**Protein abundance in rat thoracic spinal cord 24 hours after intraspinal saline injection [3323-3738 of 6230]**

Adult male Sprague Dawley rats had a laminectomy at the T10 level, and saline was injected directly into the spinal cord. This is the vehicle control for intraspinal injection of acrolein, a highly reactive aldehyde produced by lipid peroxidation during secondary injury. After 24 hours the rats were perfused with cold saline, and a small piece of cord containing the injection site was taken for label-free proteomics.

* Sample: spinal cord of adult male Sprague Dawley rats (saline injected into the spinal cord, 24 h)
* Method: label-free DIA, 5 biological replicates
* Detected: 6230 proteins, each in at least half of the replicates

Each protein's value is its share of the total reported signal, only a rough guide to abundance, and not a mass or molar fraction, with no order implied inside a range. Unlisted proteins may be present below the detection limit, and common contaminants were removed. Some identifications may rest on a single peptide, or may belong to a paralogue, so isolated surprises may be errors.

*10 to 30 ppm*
Symbol	Accession	Description
AABR07044383.1	D3ZKI0	Ig-like domain-containing protein
AABR07060872.1	F1LTN6	Ig-like domain-containing protein
Abcb7	Q704E8	Iron-sulfur clusters transporter ABCB7, mitochondrial
Abl2	A0A8I5ZXU9	Tyrosine-protein kinase
Acap2	Q5FVC7	Arf-GAP with coiled-coil, ANK repeat and PH domain-containing protein 2
Acap3	A0A8I6GJX2	Arf-GAP with coiled-coil, ANK repeat and PH domain-containing protein
Acbd3	Q7TNY6	Golgi resident protein GCP60
Acbd6	Q5RJK8	Acyl-CoA-binding domain-containing protein 6
Agpat1	F7EQT9	1-acyl-sn-glycerol-3-phosphate acyltransferase
Ahi1	Q6DTM3	Jouberin
Aif1l	D3ZRD9	Allograft inflammatory factor 1-like
Ajm1	A0A8I5ZXP9	Apical junction component 1 homolog
Akr1e2	Q5U1Y4	1,5-anhydro-D-fructose reductase
Akt1	P47196	RAC-alpha serine/threonine-protein kinase
Aldh3b1	Q5XI42	Aldehyde dehydrogenase family 3 member B1
Ankmy2	A0A0G2K8N6	Ankyrin repeat and MYND domain containing 2
Ankrd46	Q76K24	Ankyrin repeat domain-containing protein 46
Ap1g2	D3ZGW2	AP-1 complex subunit gamma
Ap3m1	P53676	AP-3 complex subunit mu-1
Ap3s2	B0BNM6	Adaptor related protein complex 3 subunit sigma 2
Apba1	O35430	Amyloid-beta A4 precursor protein-binding family A member 1
Apbb1	P46933	Amyloid beta precursor protein binding family B member 1
Arhgap1	D4A6C5	Rho GTPase activating protein 1
Arhgef40	A0A0G2JZE7	Rho guanine nucleotide exchange factor 40
Arhgef9	Q9QX73	Rho guanine nucleotide exchange factor 9
Arln	Q498U0	Sarcoplasmic/endoplasmic reticulum calcium ATPase regulator ARLN
Armc6	B2RYL4	Armadillo repeat containing 6
Atat1	Q6MG11	Alpha-tubulin N-acetyltransferase 1
Atl3	Q0ZHH6	Atlastin-3
Atp8a2	A0A8I5ZQP3	Phospholipid-transporting ATPase
Bag2	B0BN74	BAG cochaperone 2
Bax	Q63690	Apoptosis regulator BAX
Bcl2l1	P53563	Bcl-2-like protein 1
Bdh2	D4A1J4	Dehydrogenase/reductase SDR family member 6
Bltp3a	A0A8I6A3T8	Bridge-like lipid transfer protein family member 3A
Bnip1	Q8VHI8	Vesicle transport protein SEC20
Bscl2	Q5FVJ6	Seipin
Btf3l5	A0A0G2K4W2	Transcription factor BTF3
Bub3	D4A567	BUB3 mitotic checkpoint protein
C2cd2l	F7EUW3	C2CD2-like
C2cd5	D4A5B3	C2 calcium-dependent domain containing 5
Cacng2	Q71RJ2	Voltage-dependent calcium channel gamma-2 subunit
Cald1	Q62736	Non-muscle caldesmon
Camk4	P13234	Calcium/calmodulin-dependent protein kinase type IV
Camkk2	O88831	Calcium/calmodulin-dependent protein kinase kinase 2
Camkv	Q63092	CaM kinase-like vesicle-associated protein
Capn7	Q499T5	Calpain 7
Cavin3	Q9Z1H9	Caveolae-associated protein 3
Ccs	Q9JK72	Copper chaperone for superoxide dismutase
Ccser2	D4A4E5	Coiled-coil serine-rich protein 2
Cdc42bpa	O54874	Serine/threonine-protein kinase MRCK alpha
Cdip1	Q5U2U6	Cell death-inducing p53-target protein 1
Cdv3	Q5XIM5	Protein CDV3 homolog
Celf1	Q4QQT3	CUGBP Elav-like family member 1
Celf2	Q792H5	CUGBP Elav-like family member 2
Cenpv	D4A9A3	Centromere protein V
Cfap36	Q4V8E4	Cilia- and flagella-associated protein 36
Cfap410	A0A8I6G609	Cilia and flagella associated protein 410
Cfap418	Q6AY71	Cilia- and flagella-associated protein 418
Chgb	O35314	Secretogranin-1
Chid1	A0JPQ9	Chitinase domain-containing protein 1
Chm	P37727	Rab proteins geranylgeranyltransferase component A 1
Chmp1a	A0A8I6GLB8	Charged multivesicular body protein 1A
Chmp1b2	G3V6A6	Charged multivesicular body protein 1B2
Chmp2a	A0A8I5ZY10	Charged multivesicular body protein 2A
Chmp2b	F1M8B7	Charged multivesicular body protein 2B
Chn2	Q03070	Beta-chimaerin
Clip1	Q9JK25	CAP-Gly domain-containing linker protein 1
Cluh	A0A0U1RRV5	Clustered mitochondria protein homolog
Cnnm2	Q5U2P1	Metal transporter CNNM2
Cog5	A0A0G2K9P5	Conserved oligomeric Golgi complex subunit 5
Col12a1	P70560	Collagen alpha-1(XII) chain
Col4a1	F1MA59	Collagen type IV alpha 1 chain
Col4a2	F1M6Q3	Collagen type IV alpha 2 chain
Commd3	Q6P9U3	COMM domain-containing protein 3
Copz1	A0A8I6GK73	Coatomer subunit zeta
Coq3	Q63159	Ubiquinone biosynthesis O-methyltransferase, mitochondrial
Coq8a	Q5BJQ0	Atypical kinase COQ8A, mitochondrial
Coro7	O35828	Coronin-7
Cox15	D4A414	Cytochrome c oxidase assembly homolog COX15
Creld1	Q4V7F2	Protein disulfide isomerase Creld1
Crp	P48199	C-reactive protein
Csdc2	Q63430	Cold shock domain-containing protein C2
Ctss	Q02765	Cathepsin S
Cul4b	D3ZK73	Cullin 4B
Cyth1	P97694	Cytohesin-1
Dcun1d1	D3ZRV0	Defective in cullin neddylation 1 domain containing 1
Dcun1d2	D4AD48	Defective in cullin neddylation 1 domain containing 2
Dennd5a	G3V7Q0	DENN domain-containing protein 5A
Dennd5b	A0A8I5ZYN4	DENN domain containing 5B
Deptor	F1M8Y4	DEP domain containing MTOR-interacting protein
Derl1	Q5RKH9	Derlin
Dffa	A0A8I6ANF5	DNA fragmentation factor subunit alpha
Dgki	F1MAB7	Diacylglycerol kinase iota
Dhcr24	Q5BQE6	Delta(24)-sterol reductase
Dhrs7b	Q5RJY4	Dehydrogenase/reductase SDR family member 7B
Dhx15	D3ZD97	RNA helicase
Dhx29	D3ZHW0	ATP-dependent RNA helicase DHX29
Dhx30	Q5BJS0	ATP-dependent RNA helicase DHX30
Diablol1	D4A7Z5	Direct IAP-binding protein with low pI
Dmac2l	Q5XIM4	ATP synthase subunit s, mitochondrial
Dnajb1	D3ZUU5	DnaJ heat shock protein family (Hsp40) member B1
Dnajb6	Q6AYU3	DnaJ homolog subfamily B member 6
Dnajc19	A0A8I5ZWI8	Mitochondrial import inner membrane translocase subunit TIM14
Dnajc27	Q6IML7	DnaJ homolog subfamily C member 27
Doc2a	P70611	Double C2-like domain-containing protein alpha
Dock10	A0A8I6G204	Dedicator of cytokinesis 10
Dock11	F1LQ91	Dedicator of cytokinesis 11
Drg1	A0A8J8YRV3	Developmentally regulated GTP binding protein 1
Dtx3	A0A0G2JYQ5	E3 ubiquitin-protein ligase
Dtx3l	D3Z8X6	E3 ubiquitin-protein ligase
Dusp22	A0A8I6AGY7	Dual specificity phosphatase 22
Dyrk1a	Q63470	Dual specificity tyrosine-phosphorylation-regulated kinase 1A
Ecsit	Q5XIC2	Evolutionarily conserved signaling intermediate in Toll pathway, mitochondrial
Eef1akmt1	A0A096MKD1	EEF1A lysine methyltransferase 1
Efl1	D3ZXJ5	Elongation factor like GTPase 1
Ehbp1	F1LVX2	EH domain binding protein 1
Ei24	Q4KM77	Etoposide-induced protein 2.4 homolog
Eif2a	D3ZUV3	Eukaryotic translation initiation factor 2A
Eif3g	Q5RK09	Eukaryotic translation initiation factor 3 subunit G
Eif4g3	A0A8I6AMY8	Eukaryotic translation initiation factor 4 gamma, 3
Elp2	Q496Z0	Elongator complex protein 2
Elp4	F1M086	Elongator complex protein 4
Emc7	D3ZQL1	Endoplasmic reticulum membrane protein complex subunit 7
Emilin2	F1LXD8	Elastin microfibril interfacer 2
ENSRNOG00000063280	A0A8I6ADQ7	Small ribosomal subunit protein uS5 C-terminal domain-containing protein
ENSRNOG00000064118	A0A8I5ZZX8	Beta-adaptin appendage C-terminal subdomain domain-containing protein
ENSRNOG00000069456	A0A8I6GJ97	phosphopyruvate hydratase
Ephx1	P07687	Epoxide hydrolase 1
Ergic3	D3ZU83	Endoplasmic reticulum-Golgi intermediate compartment protein
Eri3	M0R8C5	ERI1 exoribonuclease family member 3
Evi5l	A0A0G2K1A4	Ecotropic viral integration site 5-like
Exoc3	Q62825	Exocyst complex component 3
Ezr	P31977	Ezrin
Fa2h	Q2LAM0	Fatty acid 2-hydroxylase
Faf1	Q924K2	FAS-associated factor 1
Fam114a2	A0A8I6APK7	Family with sequence similarity 114, member A2
Fam185a	A0A8I6AHV7	Family with sequence similarity 185, member A
Fbln1	A0A0G2JY81	Fibulin-1
Fbxw11	A0A8I6GIW9	F-box and WD repeat domain containing 11
Fech	D3ZBM3	Ferrochelatase
Fggy	F1LSP9	FGGY carbohydrate kinase domain containing
Fgl2	G3V7P2	Fibrinogen-like 2
Fig4	A6KTC8	FIG4 phosphoinositide 5-phosphatase
Fmn1	D4A4Y9	Formin 1
Fuca1	P17164	Tissue alpha-L-fucosidase
G3bp1	D3ZYS7	G3BP stress granule assembly factor 1
Gabra1	P62813	Gamma-aminobutyric acid receptor subunit alpha-1
Gatd1	M0R4Z8	Glutamine amidotransferase-like class 1 domain-containing protein 1
Gdpd2	D3Z9K9	Glycerophosphodiester phosphodiesterase domain containing 2
Get4	F1LXF5	Guided entry of tail-anchored proteins factor 4
Ggps1	Q6F596	Geranylgeranyl pyrophosphate synthase
Gjb6	Q6AZ42	Gap junction protein
Gm56451	A0A8I6GKJ7	Predicted gene, 56451
Gnpda1	B5DFC6	Glucosamine-6-phosphate isomerase
Golga5	Q3ZU82	Golgin subfamily A member 5
Golga7	Q6AYQ1	Golgin subfamily A member 7
Gpat3	Q4V8J4	Glycerol-3-phosphate acyltransferase 3
Grb10	P0CE43	Growth factor receptor-bound protein 10
Gskip	Q5PPI3	GSK3B-interacting protein
Hacd2	D3ZHG0	Very-long-chain (3R)-3-hydroxyacyl-CoA dehydratase
Hacl1	Q8CHM7	2-hydroxyacyl-CoA lyase 1
Hap1	P54256	Huntingtin-associated protein 1
Hdhd5	A0A8I6A520	Haloacid dehalogenase like hydrolase domain containing 5
Heph	Q920H8	Hephaestin
Hnrnpa0	F1M3H8	Heterogeneous nuclear ribonucleoprotein A0
Hnrnpf	Q794E4	Heterogeneous nuclear ribonucleoprotein F
Hp1bp3	Q6P747	Heterochromatin protein 1-binding protein 3
Hsd17b7	Q62904	3-keto-steroid reductase/17-beta-hydroxysteroid dehydrogenase 7
Ipo9	D4A857	Importin 9
Iqcb1	A0A8I5ZLP5	IQ motif containing B1
Iqsec3	Q76M68	IQ motif and SEC7 domain-containing protein 3
Jmy	M0R8J3	Junction mediating and regulatory protein, p53 cofactor
Kank2	D3ZD05	KN motif and ankyrin repeat domain-containing protein 2
Kazn	Q5FWS6	Kazrin
Kbtbd2	D3ZVS6	Kelch repeat and BTB domain containing 2
Kcnj2	Q64273	Inward rectifier potassium channel 2
Kif13b	A0A0G2K8Z9	Kinesin family member 13B
Kif21b	F1M5N7	Kinesin-like protein KIF21B
Kif3a	A0A0G2JUD6	Kinesin-like protein
Kif3b	D3ZI07	Kinesin-like protein
Klhdc7a	M0R439	Kelch domain containing 7A
Kndc1	D4A8Q2	Kinase non-catalytic C-lobe domain containing 1
Krit1	G3V8Z6	KRIT1, ankyrin repeat containing
Lactb	D3ZFJ6	Lactamase, beta
Lactb2	Q561R9	Endoribonuclease LACTB2
Lama4	F1LTF8	Laminin subunit alpha 4
Lamtor4	D4AD29	Ragulator complex protein LAMTOR4
Larp6	D3ZCR5	La ribonucleoprotein 6, translational regulator
Lclat1	D3ZFF4	Lysocardiolipin acyltransferase 1
Lhfpl2	D4A0X7	LHFPL tetraspan subfamily member 2
Lims2	A0A0G2KAE1	LIM and senescent cell antigen-like-containing domain protein
Lman1	Q62902	Protein ERGIC-53
Lman2l	A0A8I6G604	Lectin, mannose-binding 2-like
Lmtk3	F1LSB5	Lemur tyrosine kinase 3
Lpcat4	D3ZR52	Lysophosphatidylcholine acyltransferase 4
Lpgat1	F1LTX8	Lysophosphatidylglycerol acyltransferase 1
Lrpap1	Q99068	Alpha-2-macroglobulin receptor-associated protein
Lrrc4b	P0CC10	Leucine-rich repeat-containing protein 4B
Luc7l3	D3ZFB2	Luc7-like protein
Lyrm4	D3ZYM7	LYR motif containing 4
Magoh	Q27W02	Protein mago nashi homolog
Map4k4	A0A8I5ZLV4	non-specific serine/threonine protein kinase
Mapk8ip1	Q9R237	C-Jun-amino-terminal kinase-interacting protein 1
Marchf5	A0A8I5YBR0	E3 ubiquitin-protein ligase MARCHF5
Mark3	Q8VHF0	MAP/microtubule affinity-regulating kinase 3
Mast1	Q810W7	Microtubule-associated serine/threonine-protein kinase 1
Mecr	Q9Z311	Enoyl-[acyl-carrier-protein] reductase, mitochondrial
Mfn1	Q8R4Z9	Mitofusin-1
Micos10	B2RYW8	MICOS complex subunit Mic10
Mien1	D3ZSU7	Migration and invasion enhancer 1
Mif4gd	Q6AXU7	MIF4G domain-containing protein
Mios	D3Z9C0	Meiosis regulator for oocyte development
Mipep	Q01992	Mitochondrial intermediate peptidase
Mlf2	A0A0G2K8Z8	Myeloid leukemia factor 2
Mmab	M0R959	Metabolism of cobalamin associated B
Mmut	D3ZKG1	Methylmalonyl-CoA mutase, mitochondrial
Mrpl16	Q5M818	Large ribosomal subunit protein uL16m
Mrps18a	Q6PDU2	Mitochondrial ribosomal protein S18A
Mrps25	Q4QR80	Small ribosomal subunit protein mS25
Mrps34	D4ABM5	Mitochondrial ribosomal protein S34
Mrps6	A0A8I5ZVY2	Small ribosomal subunit protein bS6m
Mt-nd2	P11662	NADH-ubiquinone oxidoreductase chain 2
Mtfr1l	Q5XII9	Mitochondrial fission regulator 1-like
Myo9b	Q63358	Unconventional myosin-IXb
Naa50	A0A8I6G5M7	N-alpha-acetyltransferase 50
Naga	Q66H12	Alpha-N-acetylgalactosaminidase
Nectin2	Q5FVC5	Nectin cell adhesion molecule 2
Nek7	D3ZBE5	Serine/threonine-protein kinase Nek7
Ngly1	Q5XI55	Peptide-N(4)-(N-acetyl-beta-glucosaminyl)asparagine amidase
Nln	P42676	Neurolysin, mitochondrial
Nrbp1	A0A8I6GDA0	Nuclear receptor binding protein 1
Nrxn2	Q63374	Neurexin-2
Ntrk2	Q63604	BDNF/NT-3 growth factors receptor
Nubpl	D3ZFQ3	NUBP iron-sulfur cluster assembly factor like
Nudcd1	B5DFD1	NudC domain-containing protein 1
Nudt11	D3ZYH3	diphosphoinositol-polyphosphate diphosphatase
Nup93	Q66HC5	Nuclear pore complex protein Nup93
Ocrl	D3ZGS3	Inositol polyphosphate 5-phosphatase OCRL
Oplah	P97608	5-oxoprolinase
Osbpl6	D4A0F3	Oxysterol-binding protein
Otud6b	A0A1W2Q6I2	ubiquitinyl hydrolase 1
Oxsm	G3V6R7	3-oxoacyl-[acyl-carrier-protein] synthase, mitochondrial
P2rx7	Q64663	P2X purinoceptor 7
Pam	P14925	Peptidylglycine alpha-amidating monooxygenase
Papss1	A0A0G2K0L0	3'-phosphoadenosine 5'-phosphosulfate synthase 1
Pcsk1	P28840	Neuroendocrine convertase 1
Pdlim5	Q62920	PDZ and LIM domain protein 5
Pdp1	O88483	[Pyruvate dehydrogenase [acetyl-transferring]]-phosphatase 1, mitochondrial
Pex11b	F7FA09	Peroxisomal biogenesis factor 11 beta
Pfdn4	A0A8I6AS97	Prefoldin subunit 4
Pfkfb2	Q9JJH5	6-phosphofructo-2-kinase/fructose-2,6-bisphosphatase 2
Pigs	Q5XI31	GPI-anchor transamidase component PIGS
Pigu	Q8CHJ1	GPI-anchor transamidase component PIGU
Pik3c3	O88763	Phosphatidylinositol 3-kinase catalytic subunit type 3
Pin4	A0A8I6GKI8	Peptidyl-prolyl cis-trans isomerase
Pip5k1c	Q5I6B8	Phosphatidylinositol 4-phosphate 5-kinase type-1 gamma
Pja1	A0A8I6AEG5	Praja ring finger ubiquitin ligase 1
Pkn2	O08874	Serine/threonine-protein kinase N2
Plcb3	Q99JE6	1-phosphatidylinositol 4,5-bisphosphate phosphodiesterase beta-3
Pld1	P70496	Phospholipase D1
Pmpcb	Q03346	Mitochondrial-processing peptidase subunit beta
Pnpla6	M0R715	Patatin-like phospholipase domain containing 6
Pnpt1	G3V6G7	polyribonucleotide nucleotidyltransferase
Ppfia4	Q91Z80	Liprin-alpha-4
Ppih	A0A8I5Y5S4	Peptidyl-prolyl cis-trans isomerase
Ppm1b	P35815	Protein phosphatase 1B
Ppm1l	A0A8I5ZU99	Protein phosphatase, Mg2+/Mn2+ dependent, 1L
Ppp1r11	Q6MFY6	E3 ubiquitin-protein ligase PPP1R11
Ppp1r1a	P19103	Protein phosphatase 1 regulatory subunit 1A
Ppp1r1b	Q6J4I0	Protein phosphatase 1 regulatory subunit 1B
Ppp1r21	F1LYZ8	Protein phosphatase 1 regulatory subunit 21
Ppp2r1b	Q4QQT4	Serine/threonine-protein phosphatase 2A 65 kDa regulatory subunit A beta isoform
Ppp2r2d	P56932	Serine/threonine-protein phosphatase 2A 55 kDa regulatory subunit B delta isoform
Ppp4r3a	A0A8I6AS21	SMEK homolog 1
Ppp6c	Q64620	Serine/threonine-protein phosphatase 6 catalytic subunit
Pptc7	D4A520	Protein phosphatase
Ptgr1	P97584	Prostaglandin reductase 1
Ptk2b	P70600	Protein-tyrosine kinase 2-beta
Ptp4a1	Q78EG7	Protein tyrosine phosphatase type IVA 1
Ptp4a2	Q6P9X4	Protein tyrosine phosphatase type IVA 2
Ptpn6	P81718	Tyrosine-protein phosphatase non-receptor type 6
Ptpre	B2GV87	Receptor-type tyrosine-protein phosphatase epsilon
Ptprf	Q64604	Receptor-type tyrosine-protein phosphatase F
Ptprg	F1LP13	protein-tyrosine-phosphatase
Pum2	A0A0G2K8F9	Pumilio RNA-binding family member 2
Q642A4	Q642A4	UPF0598 protein C8orf82 homolog
Rab13	P35286	Ras-related protein Rab-13
Rab30	A0A0G2JTT4	RAB30, member RAS oncogene family
Rabgap1l	A0A8I6G9C0	RAB GTPase activating protein 1-like
Ralb	P36860	Ras-related protein Ral-B
Rapgef2	F1M386	Rap guanine nucleotide exchange factor 2
Rbm8a	Q27W01	RNA-binding protein 8A
Rcn1	D3ZUB0	Reticulocalbin 1
Rdh13	D3ZFR9	Retinol dehydrogenase 13
Rdh14	D3ZUY0	Retinol dehydrogenase 14
Rgs10	P49806	Regulator of G-protein signaling 10
Rgs3	P49797	Regulator of G-protein signaling 3
Rictor	A0A8I5ZNG4	RPTOR independent companion of MTOR, complex 2
Rig1	D4ADT5	RNA helicase
Rmdn1	Q4G069	Regulator of microtubule dynamics protein 1
Rmnd5a	D3ZWU9	Required for meiotic nuclear division 5 homolog A
Rnase4	O55004	Ribonuclease 4
Rnf31	E9PU29	RBR-type E3 ubiquitin transferase
Robo2	A0A0G2JZA1	Roundabout guidance receptor 2
Romo1	D4A742	Reactive oxygen species modulator 1
Rpl39	P62893	Large ribosomal subunit protein eL39
Rpl4-ps1	A0A8I6ASF5	Ribosomal protein L4, pseudogene 1
Rps27a	P62982	Ubiquitin-ribosomal protein eS31 fusion protein
Rrm2b	D4ADQ1	Ribonucleotide reductase regulatory TP53 inducible subunit M2B
Rwdd1	Q99ND9	RWD domain-containing protein 1
S1pr5	Q9JKM5	Sphingosine 1-phosphate receptor 5
Safb	O88453	Scaffold attachment factor B1
Sardh	Q64380	Sarcosine dehydrogenase, mitochondrial
Sarm1	D3ZUM2	NAD(+) hydrolase SARM1
Sat2	A0A0G2K1J8	Spermidine/spermine N1-acetyltransferase family member 2
Scamp4	Q9ET20	Secretory carrier-associated membrane protein 4
Scn8a	O88420	Sodium channel protein type 8 subunit alpha
Scoc	Q5RJZ6	Short coiled-coil protein
Scyl1	Q5M9F8	N-terminal kinase-like protein
Sdc4	P34901	Syndecan-4
Sec61a1	P61621	Protein transport protein Sec61 subunit alpha isoform 1
Sec62	Q7TP42	Translocation protein SEC62
Sec63	A0A0G2JUJ9	SEC63 homolog, protein translocation regulator
Selenof	Q923V8	Selenoprotein F
Serpinb1a	Q4G075	Leukocyte elastase inhibitor A
Sgk3	Q8R4V0	Serine/threonine-protein kinase Sgk3
Sh2b1	Q62985	SH2B adapter protein 1
Skic8	Q4V7A0	Superkiller complex protein 8
Slc12a4	Q63632	Solute carrier family 12 member 4
Slc25a40	Q498U3	Mitochondrial glutathione transporter SLC25A40
Slc43a2	D3ZDC2	Large neutral amino acids transporter small subunit 4
Slc4a3	P23348	Anion exchange protein 3
Smad2	O70436	Mothers against decapentaplegic homolog 2
Smarcd1	D3ZBS9	SWI/SNF related, matrix associated, actin dependent regulator of chromatin, subfamily d, member 1
Smpd3	O35049	Sphingomyelin phosphodiesterase 3
Snx13	A0A0G2JUH8	Sorting nexin 13
Snx9	B0BNM3	Sorting nexin
Sorbs2	O35413	Sorbin and SH3 domain-containing protein 2
Spart	E9PT90	Spartin
Sphk2	A6JB73	Sphingosine kinase 2
Spryd4	Q4FZT8	SPRY domain-containing protein 4
Sptlc1	D4A2H2	Serine palmitoyltransferase 1
Srp54	Q6AYB5	Signal recognition particle subunit SRP54
Srp9	D4A511	Signal recognition particle 9 kDa protein
Srrm2	A0A8I6A2Y2	Serine/arginine repetitive matrix 2
Ssu72	Q4KLK9	RNA polymerase II subunit A C-terminal domain phosphatase SSU72
Stard9	A0A0G2K9Y3	StAR-related lipid transfer domain containing 9
Stat5b	P52632	Signal transducer and activator of transcription 5B
Stk11	D4AE59	Serine/threonine-protein kinase STK11
Stk38l	A4GW50	non-specific serine/threonine protein kinase
Stk4	D4A648	non-specific serine/threonine protein kinase
Strip1	G3V8E2	Striatin-interacting protein 1
Sts	P15589	Steryl-sulfatase
Stxbp5l	D3ZU84	Syntaxin binding protein 5L
Sult1a1	P17988	Sulfotransferase 1A1
Sumo1	Q5I0H3	Small ubiquitin-related modifier 1
Sytl2	A0A8I6AM63	Synaptotagmin-like 2
Tanc2	F1LTE0	Protein TANC2
Tatdn1	A0A8I6AHP3	Deoxyribonuclease TATDN1
Tax1bp3	Q4QQV1	Tax1-binding protein 3
Tbcel	Q5PQJ7	Tubulin-specific chaperone cofactor E-like protein
Tcerg1	D3ZTL0	Transcription elongation regulator 1
Tfrc	Q99376	Transferrin receptor protein 1
Tgfbi	D4A8G5	Transforming growth factor-beta-induced protein ig-h3
Thada	D3ZVT2	tRNA (32-2'-O)-methyltransferase regulator THADA
Tifa	Q5XIB9	TRAF-interacting protein with FHA domain-containing protein A
Timm10b	Q9R1B1	Mitochondrial import inner membrane translocase subunit Tim10 B
Tlcd3b	A0A8I5ZTW5	TLC domain containing 3B
Tm7sf2	A6HZC6	Delta(14)-sterol reductase TM7SF2
Tmed2	Q63524	Transmembrane emp24 domain-containing protein 2
Tmed5	Q6AXN3	Transmembrane emp24 domain-containing protein 5
Tmed9	Q5I0E7	Transmembrane emp24 domain-containing protein 9
Tmem160	D3ZZU4	Transmembrane protein 160
Tmem229a	D4ACS9	Transmembrane protein 229A
Tmem263	A0A8I6AQR3	Transmembrane protein 263
Tmod1	P70567	Tropomodulin-1
Tmsb10	P63312	Thymosin beta-10
Tmub1	Q53AQ4	Transmembrane and ubiquitin-like domain-containing protein 1
Tnpo3	A0A8I6G251	Transportin 3
Tomm40l	A4F267	Mitochondrial import receptor subunit TOM40B
Top2b	A0A8I5Y7L4	DNA topoisomerase 2
Tpr	F1MA98	Nucleoprotein TPR
Tpt1-ps1	A0A8I6ANT5	Translationally-controlled tumor protein
Trappc1	Q2KMM2	Trafficking protein particle complex subunit 1
Trappc13	Q5M887	Trafficking protein particle complex subunit 13
Trappc6b	D3ZES2	Trafficking protein particle complex subunit 6B
Trim32	Q66H79	RING-type E3 ubiquitin transferase
Trnt1	Q4VBH2	tRNA nucleotidyl transferase 1
Tsc1	Q9Z136	Hamartin
Tsc22d2	D3ZDW3	TSC22 domain family, member 2
Tspan15	B0BN23	Tetraspanin
Tspan2	Q9JJW1	Tetraspanin-2
Ttbk1	A0A0G2JTK1	Tau tubulin kinase 1
Ttc5	Q5BK48	Tetratricopeptide repeat protein 5
Uba2	A0A8I6A3Z5	SUMO-activating enzyme subunit 2
Ube2e2	A0A8I6A2G8	Ubiquitin-conjugating enzyme E2E 2
Ube4b	F1M8V2	Ubiquitin conjugation factor E4
Ubl5	A0A8I6AUP1	Ubiquitin-like protein 5
Ubr1	A0A8I5ZZN6	E3 ubiquitin-protein ligase
Uqcc1	Q32Q54	Ubiquinol-cytochrome c reductase complex assembly factor 1
Usp47	F1MAA1	Ubiquitin carboxyl-terminal hydrolase 47
Vps16	A6HQ90	Vacuolar protein sorting-associated protein 16 homolog
Vps36	P0C0A2	Vacuolar protein-sorting-associated protein 36
Wars2	F1M8H2	tryptophan--tRNA ligase
Wasf1	Q5BJU7	Actin-binding protein WASF1
Wdr11	D3Z9L5	WD repeat domain 11
Wdr41	F7ETI3	WD repeat domain 41
Wdr48	A0A8I6AA52	WD repeat-containing protein 48
Wipf2	A0A8I6AJB8	WAS/WASL interacting protein family, member 2
Wipi2	Q6AY57	WD repeat domain phosphoinositide-interacting protein 2
Yipf6	Q4QQU5	Protein YIPF6
Zbed5	D3ZTR5	Zinc finger BED-type containing 5
Zbtb20	D4A1U1	Zinc finger and BTB domain containing 20
Zdhhc20	A0A8I6AR22	Palmitoyltransferase
Zmpste24	D4A5K6	CAAX prenyl protease